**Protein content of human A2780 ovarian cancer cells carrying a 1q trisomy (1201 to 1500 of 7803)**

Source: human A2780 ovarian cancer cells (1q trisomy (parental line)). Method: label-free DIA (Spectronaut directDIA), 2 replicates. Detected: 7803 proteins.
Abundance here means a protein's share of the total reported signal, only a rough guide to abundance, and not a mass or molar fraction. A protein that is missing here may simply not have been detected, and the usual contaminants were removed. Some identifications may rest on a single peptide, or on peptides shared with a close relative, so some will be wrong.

Gene,Accession,Description,Abundance (%)
KIF2A,O00139,Kinesin-like protein KIF2A,0.017
CHORDC1,Q9UHD1,Cysteine and histidine-rich domain-containing protein 1,0.017
RAB3D,O95716,Ras-related protein Rab-3D,0.017
ENAH,Q8N8S7,Protein enabled homolog,0.017
CNOT1,A5YKK6,CCR4-NOT transcription complex subunit 1,0.017
SLC16A3,O15427,Monocarboxylate transporter 4,0.017
ACTR1A,P61163,Alpha-centractin,0.017
SAE1,Q9UBE0,SUMO-activating enzyme subunit 1,0.017
CHMP4B,Q9H444,Charged multivesicular body protein 4b,0.017
NXF1,Q9UBU9,Nuclear RNA export factor 1,0.017
VAT1,Q99536,Synaptic vesicle membrane protein VAT-1 homolog,0.016
FKBP9,O95302,Peptidyl-prolyl cis-trans isomerase FKBP9,0.016
GAR1,Q9NY12,H/ACA ribonucleoprotein complex subunit 1,0.016
RANGAP1,P46060,Ran GTPase-activating protein 1,0.016
VAPB,O95292,Vesicle-associated membrane protein-associated protein B/C,0.016
GCN1,Q92616,Stalled ribosome sensor GCN1,0.016
PGM1,P36871,Phosphoglucomutase-1,0.016
COASY,Q13057,Bifunctional coenzyme A synthase,0.016
ALDH18A1,P54886,Delta-1-pyrroline-5-carboxylate synthase,0.016
MYO1C,O00159,Unconventional myosin-Ic,0.016
DPP3,Q9NY33,Dipeptidyl peptidase 3,0.016
HP1BP3,Q5SSJ5,Heterochromatin protein 1-binding protein 3,0.016
ARPP19,P56211,cAMP-regulated phosphoprotein 19,0.016
PRPF4,O43172,U4/U6 small nuclear ribonucleoprotein Prp4,0.016
SNAP23,O00161,Synaptosomal-associated protein 23,0.016
ARMCX3,Q9UH62,Armadillo repeat-containing X-linked protein 3,0.016
NDUFB1,O75438,NADH dehydrogenase [ubiquinone] 1 beta subcomplex subunit 1,0.016
CHCHD2,Q9Y6H1,Coiled-coil-helix-coiled-coil-helix domain-containing protein 2,0.016
DHFR,P00374,Dihydrofolate reductase,0.016
RAB18,Q9NP72,Ras-related protein Rab-18,0.016
PPP4C,P60510,Serine/threonine-protein phosphatase 4 catalytic subunit,0.016
SLC25A1,P53007,"Tricarboxylate transport protein, mitochondrial",0.016
PRPF31,Q8WWY3,U4/U6 small nuclear ribonucleoprotein Prp31,0.016
BLVRB,P30043,Flavin reductase (NADPH),0.016
PSMD9,O00233,26S proteasome non-ATPase regulatory subunit 9,0.016
MRPL38,Q96DV4,Large ribosomal subunit protein mL38,0.016
DNAJA3,Q96EY1,"DnaJ homolog subfamily A member 3, mitochondrial",0.016
UQCR10,Q9UDW1,Cytochrome b-c1 complex subunit 9,0.016
SCAMP3,O14828,Secretory carrier-associated membrane protein 3,0.016
NSF,P46459,Vesicle-fusing ATPase,0.016
TMSB4X,P62328,Thymosin beta-4,0.016
SDHA,P31040,"Succinate dehydrogenase [ubiquinone] flavoprotein subunit, mitochondrial",0.016
FAH,P16930,Fumarylacetoacetase,0.016
UCK2,Q9BZX2,Uridine-cytidine kinase 2,0.016
MLEC,Q14165,Malectin,0.016
FLAD1,Q8NFF5,FAD synthase,0.016
HSPA14,Q0VDF9,Heat shock 70 kDa protein 14,0.016
CENPX,A8MT69,Centromere protein X,0.016
PSMD12,O00232,26S proteasome non-ATPase regulatory subunit 12,0.016
TMEM179B,Q7Z7N9,Transmembrane protein 179B,0.016
RAC3,P60763,Ras-related C3 botulinum toxin substrate 3,0.016
NCAPG2,Q86XI2,Condensin-2 complex subunit G2,0.016
NDUFA5,Q16718,NADH dehydrogenase [ubiquinone] 1 alpha subcomplex subunit 5,0.016
SRPRA,P08240,Signal recognition particle receptor subunit alpha,0.016
UBL5,Q9BZL1,Ubiquitin-like protein 5,0.016
PAIP1,Q9H074,Polyadenylate-binding protein-interacting protein 1,0.016
EMD,P50402,Emerin,0.016
PRDX4,Q13162,Peroxiredoxin-4,0.016
USP13,Q92995,Ubiquitin carboxyl-terminal hydrolase 13,0.016
XPO5,Q9HAV4,Exportin-5,0.016
RHEB,Q15382,GTP-binding protein Rheb,0.016
COX6C,P09669,Cytochrome c oxidase subunit 6C,0.016
GTF3C2,Q8WUA4,General transcription factor 3C polypeptide 2,0.016
YTHDF2,Q9Y5A9,YTH domain-containing family protein 2,0.016
POLR2A,P24928,DNA-directed RNA polymerase II subunit RPB1,0.016
MRPS27,Q92552,Small ribosomal subunit protein mS27,0.016
SMC4,Q9NTJ3,Structural maintenance of chromosomes protein 4,0.016
CYRIB,Q9NUQ9,CYFIP-related Rac1 interactor B,0.016
KRT8,P05787,"Keratin, type II cytoskeletal 8",0.016
COL3A1,P02461,Collagen alpha-1(III) chain,0.016
UGT1A6,P19224,UDP-glucuronosyltransferase 1A6,0.016
VPS29,Q9UBQ0,Vacuolar protein sorting-associated protein 29,0.016
POLD1,P28340,DNA polymerase delta catalytic subunit,0.016
COL4A4,P53420,Collagen alpha-4(IV) chain,0.016
MDN1,Q9NU22,Midasin,0.016
SDC1,P18827,Syndecan-1,0.016
UBE2Z,Q9H832,Ubiquitin-conjugating enzyme E2 Z,0.016
BLMH,Q13867,Bleomycin hydrolase,0.016
HSD17B4,P51659,Peroxisomal multifunctional enzyme type 2,0.016
PSMB3,P49720,Proteasome subunit beta type-3,0.016
AP2S1,P53680,AP-2 complex subunit sigma,0.016
PNP,P00491,Purine nucleoside phosphorylase,0.016
CRKL,P46109,Crk-like protein,0.016
RPL7L1,Q6DKI1,Ribosomal protein uL30-like,0.016
BYSL,Q13895,Bystin,0.015
DRG1,Q9Y295,Developmentally-regulated GTP-binding protein 1,0.015
NPC2,P61916,NPC intracellular cholesterol transporter 2,0.015
ANP32E,Q9BTT0,Acidic leucine-rich nuclear phosphoprotein 32 family member E,0.015
SNX27,Q96L92,Sorting nexin-27,0.015
UTRN,P46939,Utrophin,0.015
DLD,P09622,"Dihydrolipoyl dehydrogenase, mitochondrial",0.015
NIPSNAP2,O75323,Protein NipSnap homolog 2,0.015
XPNPEP1,Q9NQW7,Xaa-Pro aminopeptidase 1,0.015
MAGED2,Q9UNF1,Melanoma-associated antigen D2,0.015
MKI67,P46013,Proliferation marker protein Ki-67,0.015
EARS2,Q5JPH6,"Nondiscriminating glutamyl-tRNA synthetase EARS2, mitochondrial",0.015
COLGALT1,Q8NBJ5,Procollagen galactosyltransferase 1,0.015
CUL4B,Q13620,Cullin-4B,0.015
HTT,P42858,Huntingtin,0.015
HEXB,P07686,Beta-hexosaminidase subunit beta,0.015
RFC5,P40937,Replication factor C subunit 5,0.015
WDR43,Q15061,WD repeat-containing protein 43,0.015
ANXA7,P20073,Annexin A7,0.015
ACTL6A,O96019,Actin-like protein 6A,0.015
PAK2,Q13177,Serine/threonine-protein kinase PAK 2,0.015
PRPF3,O43395,U4/U6 small nuclear ribonucleoprotein Prp3,0.015
CAPNS1,P04632,Calpain small subunit 1,0.015
HNRNPUL1,Q9BUJ2,Heterogeneous nuclear ribonucleoprotein U-like protein 1,0.015
EIF2B1,Q14232,Translation initiation factor eIF2B subunit alpha,0.015
LAMTOR1,Q6IAA8,Ragulator complex protein LAMTOR1,0.015
PSMG1,O95456,Proteasome assembly chaperone 1,0.015
ZNF598,Q86UK7,E3 ubiquitin-protein ligase ZNF598,0.015
UGGT1,Q9NYU2,UDP-glucose:glycoprotein glucosyltransferase 1,0.015
DPYSL3,Q14195,Dihydropyrimidinase-related protein 3,0.015
MTX1,Q13505,Metaxin-1,0.015
AMPD2,Q01433,AMP deaminase 2,0.015
P4HA1,P13674,Prolyl 4-hydroxylase subunit alpha-1,0.015
SEPTIN11,Q9NVA2,Septin-11,0.015
PFDN1,O60925,Prefoldin subunit 1,0.015
CD2BP2,O95400,CD2 antigen cytoplasmic tail-binding protein 2,0.015
MRPL11,Q9Y3B7,Large ribosomal subunit protein uL11m,0.015
TNS3,Q68CZ2,Tensin-3,0.015
NUDCD2,Q8WVJ2,NudC domain-containing protein 2,0.015
EML4,Q9HC35,Echinoderm microtubule-associated protein-like 4,0.015
GDI1,P31150,Rab GDP dissociation inhibitor alpha,0.015
GRWD1,Q9BQ67,Glutamate-rich WD repeat-containing protein 1,0.015
PPP3CA,Q08209,Protein phosphatase 3 catalytic subunit alpha,0.015
PHF5A,Q7RTV0,PHD finger-like domain-containing protein 5A,0.015
MAPRE3,Q9UPY8,Microtubule-associated protein RP/EB family member 3,0.015
SCCPDH,Q8NBX0,Saccharopine dehydrogenase-like oxidoreductase,0.015
G3BP2,Q9UN86,Ras GTPase-activating protein-binding protein 2,0.015
CBS,P35520,Cystathionine beta-synthase,0.015
PSMD4,P55036,26S proteasome non-ATPase regulatory subunit 4,0.015
CAND2,O75155,Cullin-associated NEDD8-dissociated protein 2,0.015
MRPL21,Q7Z2W9,Large ribosomal subunit protein bL21m,0.015
NUP43,Q8NFH3,Nucleoporin Nup43,0.015
SMCHD1,A6NHR9,Structural maintenance of chromosomes flexible hinge domain-containing protein 1,0.015
HCCS,P53701,Holocytochrome c-type synthase,0.015
PRKACA,P17612,cAMP-dependent protein kinase catalytic subunit alpha,0.015
NUMA1,Q14980,Nuclear mitotic apparatus protein 1,0.015
EBP,Q15125,"3-beta-hydroxysteroid-Delta(8),Delta(7)-isomerase",0.015
EXOSC4,Q9NPD3,Exosome complex component RRP41,0.015
TMSB15A/TMSB15B,P0CG34,Thymosin beta-15A,0.015
NDUFS7,O75251,"NADH dehydrogenase [ubiquinone] iron-sulfur protein 7, mitochondrial",0.015
LIN28B,Q6ZN17,Protein lin-28 homolog B,0.015
RAE1,P78406,mRNA export factor RAE1,0.015
CHMP1A,Q9HD42,Charged multivesicular body protein 1a,0.015
CPNE3,O75131,Copine-3,0.015
MRPL47,Q9HD33,Large ribosomal subunit protein uL29m,0.015
ADI1,Q9BV57,Acireductone dioxygenase,0.015
DSP,P15924,Desmoplakin,0.015
GMFB,P60983,Glia maturation factor beta,0.015
GABARAPL2,P60520,Gamma-aminobutyric acid receptor-associated protein-like 2,0.015
SRRM1,Q8IYB3,Serine/arginine repetitive matrix protein 1,0.015
SART3,Q15020,"Spliceosome associated factor 3, U4/U6 recycling protein",0.015
AHNAK,Q09666,Neuroblast differentiation-associated protein AHNAK,0.015
TPM3,P06753,Tropomyosin alpha-3 chain,0.015
NANS,Q9NR45,N-acetylneuraminate-9-phosphate synthase,0.015
TSFM,P43897,"Elongation factor Ts, mitochondrial",0.015
TUBG1,P23258,Tubulin gamma-1 chain,0.015
SPCS3,P61009,Signal peptidase complex subunit 3,0.015
EMC1,Q8N766,ER membrane protein complex subunit 1,0.015
MRPS22,P82650,Small ribosomal subunit protein mS22,0.015
ATP5MJ,P56378,"ATP synthase F(0) complex subunit j, mitochondrial",0.015
RRP1B,Q14684,Ribosomal RNA processing protein 1 homolog B,0.015
CHCHD3,Q9NX63,MICOS complex subunit MIC19,0.015
AKAP12,Q02952,A-kinase anchor protein 12,0.015
YTHDF3,Q7Z739,YTH domain-containing family protein 3,0.015
MAPK1,P28482,Mitogen-activated protein kinase 1,0.015
LSM7,Q9UK45,U6 snRNA-associated Sm-like protein LSm7,0.015
DFFA,O00273,DNA fragmentation factor subunit alpha,0.014
LAMA2,P24043,Laminin subunit alpha-2,0.014
FKBP5,Q13451,Peptidyl-prolyl cis-trans isomerase FKBP5,0.014
POR,P16435,NADPH--cytochrome P450 reductase,0.014
ZC3HAV1,Q7Z2W4,Zinc finger CCCH-type antiviral protein 1,0.014
SIDT2,Q8NBJ9,SID1 transmembrane family member 2,0.014
BTF3L4,Q96K17,Transcription factor BTF3 homolog 4,0.014
POLDIP3,Q9BY77,Polymerase delta-interacting protein 3,0.014
PITPNB,P48739,Phosphatidylinositol transfer protein beta isoform,0.014
RBBP6,Q7Z6E9,E3 ubiquitin-protein ligase RBBP6,0.014
FANCI,Q9NVI1,Fanconi anemia group I protein,0.014
AP3B1,O00203,AP-3 complex subunit beta-1,0.014
USP39,Q53GS9,Ubiquitin carboxyl-terminal hydrolase 39,0.014
MRRF,Q96E11,"Ribosome-recycling factor, mitochondrial",0.014
PWP2,Q15269,Periodic tryptophan protein 2 homolog,0.014
MRPL24,Q96A35,Large ribosomal subunit protein uL24m,0.014
TRMT10C,Q7L0Y3,tRNA methyltransferase 10 homolog C,0.014
NUP205,Q92621,Nuclear pore complex protein Nup205,0.014
TIMM8B,Q9Y5J9,Mitochondrial import inner membrane translocase subunit Tim8 B,0.014
TFG,Q92734,Protein TFG,0.014
TPM1,P09493,Tropomyosin alpha-1 chain,0.014
STAU1,O95793,Double-stranded RNA-binding protein Staufen homolog 1,0.014
ZC3H11A,O75152,Zinc finger CCCH domain-containing protein 11A,0.014
NCKAP1,Q9Y2A7,Nck-associated protein 1,0.014
NIPBL,Q6KC79,Nipped-B-like protein,0.014
RRAS,P10301,Ras-related protein R-Ras,0.014
GAPVD1,Q14C86,GTPase-activating protein and VPS9 domain-containing protein 1,0.014
BRIX1,Q8TDN6,Ribosome biogenesis protein BRX1 homolog,0.014
MRPS2,Q9Y399,Small ribosomal subunit protein uS2m,0.014
SNX12,Q9UMY4,Sorting nexin-12,0.014
RAB3GAP2,Q9H2M9,Rab3 GTPase-activating protein non-catalytic subunit,0.014
OCIAD1,Q9NX40,OCIA domain-containing protein 1,0.014
MAGT1,Q9H0U3,Dolichyl-diphosphooligosaccharide--protein glycosyltransferase subunit MAGT1,0.014
RANBP3,Q9H6Z4,Ran-binding protein 3,0.014
CASP3,P42574,Caspase-3,0.014
NOL6,Q9H6R4,Nucleolar protein 6,0.014
ENSA,O43768,Alpha-endosulfine,0.014
UMPS,P11172,Uridine 5'-monophosphate synthase,0.014
PHC1,P78364,Polyhomeotic-like protein 1,0.014
TMED10,P49755,Transmembrane emp24 domain-containing protein 10,0.014
MTA2,O94776,Metastasis-associated protein MTA2,0.014
RO60,P10155,RNA-binding protein RO60,0.014
MRPL22,Q9NWU5,Large ribosomal subunit protein uL22m,0.014
SURF4,O15260,Surfeit locus protein 4,0.014
PSME2,Q9UL46,Proteasome activator complex subunit 2,0.014
CLTCL1,P53675,Clathrin heavy chain 2,0.014
NNT,Q13423,"NAD(P) transhydrogenase, mitochondrial",0.014
ABCD3,P28288,ATP-binding cassette sub-family D member 3,0.014
SEPHS1,P49903,"Selenide, water dikinase 1",0.014
GSPT2,Q8IYD1,Eukaryotic peptide chain release factor GTP-binding subunit ERF3B,0.014
PPT1,P50897,Palmitoyl-protein thioesterase 1,0.014
LYAR,Q9NX58,Cell growth-regulating nucleolar protein,0.014
IER3IP1,Q9Y5U9,Immediate early response 3-interacting protein 1,0.014
SEC24C,P53992,Protein transport protein Sec24C,0.014
UBLCP1,Q8WVY7,Ubiquitin-like domain-containing CTD phosphatase 1,0.014
NAT10,Q9H0A0,RNA cytidine acetyltransferase,0.014
NVL,O15381,Nuclear valosin-containing protein-like,0.014
GBA1,P04062,Lysosomal acid glucosylceramidase,0.014
CMTM3,Q96MX0,CKLF-like MARVEL transmembrane domain-containing protein 3,0.014
TBCD,Q9BTW9,Tubulin-specific chaperone D,0.014
ARL6IP5,O75915,PRA1 family protein 3,0.014
SH3BP4,Q9P0V3,SH3 domain-binding protein 4,0.014
CORO1C,Q9ULV4,Coronin-1C,0.014
EPB41L2,O43491,Band 4.1-like protein 2,0.014
CYP51A1,Q16850,Lanosterol 14-alpha demethylase,0.014
CARS1,P49589,"Cysteine--tRNA ligase, cytoplasmic",0.014
OXA1L,Q15070,Mitochondrial inner membrane protein OXA1L,0.014
USP10,Q14694,Ubiquitin carboxyl-terminal hydrolase 10,0.014
NCSTN,Q92542,Nicastrin,0.014
NDUFB9,Q9Y6M9,NADH dehydrogenase [ubiquinone] 1 beta subcomplex subunit 9,0.014
KDM1A,O60341,Lysine-specific histone demethylase 1A,0.014
PELP1,Q8IZL8,"Proline-, glutamic acid- and leucine-rich protein 1",0.014
DDAH1,O94760,"N(G),N(G)-dimethylarginine dimethylaminohydrolase 1",0.014
MYDGF,Q969H8,Myeloid-derived growth factor,0.014
SRPRB,Q9Y5M8,Signal recognition particle receptor subunit beta,0.014
NAA50,Q9GZZ1,N-alpha-acetyltransferase 50,0.014
PMPCB,O75439,Mitochondrial-processing peptidase subunit beta,0.014
CNBP,P62633,CCHC-type zinc finger nucleic acid binding protein,0.014
ZCCHC8,Q6NZY4,Zinc finger CCHC domain-containing protein 8,0.014
PRKAR1A,P10644,cAMP-dependent protein kinase type I-alpha regulatory subunit,0.014
EIF2B4,Q9UI10,Translation initiation factor eIF2B subunit delta,0.014
SNRPB2,P08579,U2 small nuclear ribonucleoprotein B'',0.014
RRP15,Q9Y3B9,RRP15-like protein,0.014
RPS6KB1,P23443,Ribosomal protein S6 kinase beta-1,0.014
UBTF,P17480,Nucleolar transcription factor 1,0.014
HIGD1A,Q9Y241,"HIG1 domain family member 1A, mitochondrial",0.014
SLC25A10,Q9UBX3,Mitochondrial dicarboxylate carrier,0.014
UTP4,Q969X6,U3 small nucleolar RNA-associated protein 4 homolog,0.014
AP3S1,Q92572,AP-3 complex subunit sigma-1,0.014
GADD45GIP1,Q8TAE8,Large ribosomal subunit protein mL64,0.014
ARPC5L,Q9BPX5,Actin-related protein 2/3 complex subunit 5-like protein,0.014
PLEC,Q15149,Plectin,0.014
LETM1,O95202,Mitochondrial proton/calcium exchanger protein,0.014
EXOSC2,Q13868,Exosome complex component RRP4,0.014
CDK11B,P21127,Cyclin-dependent kinase 11B,0.014
EIF5B,O60841,Eukaryotic translation initiation factor 5B,0.013
SAMM50,Q9Y512,Sorting and assembly machinery component 50 homolog,0.013
RPA2,P15927,Replication protein A 32 kDa subunit,0.013
GTF2A2,P52657,Transcription initiation factor IIA subunit 2,0.013
POLR1C,O15160,DNA-directed RNA polymerases I and III subunit RPAC1,0.013
PARD6B,Q9BYG5,Partitioning defective 6 homolog beta,0.013
POLR2C,P19387,DNA-directed RNA polymerase II subunit RPB3,0.013
SEC23IP,Q9Y6Y8,SEC23-interacting protein,0.013
RBM26,Q5T8P6,RNA-binding protein 26,0.013
AP3D1,O14617,AP-3 complex subunit delta-1,0.013
POLR2E,P19388,"DNA-directed RNA polymerases I, II, and III subunit RPABC1",0.013
DYNC1LI1,Q9Y6G9,Cytoplasmic dynein 1 light intermediate chain 1,0.013
SYPL1,Q16563,Synaptophysin-like protein 1,0.013
ECPAS,Q5VYK3,Proteasome adapter and scaffold protein ECM29,0.013
NUCB2,P80303,Nucleobindin-2,0.013
TRA2A,Q13595,Transformer-2 protein homolog alpha,0.013
HDHD5,Q9BXW7,Haloacid dehalogenase-like hydrolase domain-containing 5,0.013
GNL3,Q9BVP2,Guanine nucleotide-binding protein-like 3,0.013
EIF4EBP1,Q13541,Eukaryotic translation initiation factor 4E-binding protein 1,0.013
GTF3C4,Q9UKN8,General transcription factor 3C polypeptide 4,0.013
UBA6,A0AVT1,Ubiquitin-like modifier-activating enzyme 6,0.013
PAIP2,Q9BPZ3,Polyadenylate-binding protein-interacting protein 2,0.013
EXOSC9,Q06265,Exosome complex component RRP45,0.013
GTF3C5,Q9Y5Q8,General transcription factor 3C polypeptide 5,0.013
ACOT1,Q86TX2,Acyl-coenzyme A thioesterase 1,0.013
ASAH1,Q13510,Acid ceramidase,0.013
RANBP2,P49792,E3 SUMO-protein ligase RanBP2,0.013
UBE2E1,P51965,Ubiquitin-conjugating enzyme E2 E1,0.013
NUP155,O75694,Nuclear pore complex protein Nup155,0.013
POLDIP2,Q9Y2S7,Polymerase delta-interacting protein 2,0.013
NAE1,Q13564,NEDD8-activating enzyme E1 regulatory subunit,0.013
AASDHPPT,Q9NRN7,L-aminoadipate-semialdehyde dehydrogenase-phosphopantetheinyl transferase,0.013
GNL1,P36915,Guanine nucleotide-binding protein-like 1,0.013
DCPS,Q96C86,m7GpppX diphosphatase,0.013
CDK9,P50750,Cyclin-dependent kinase 9,0.013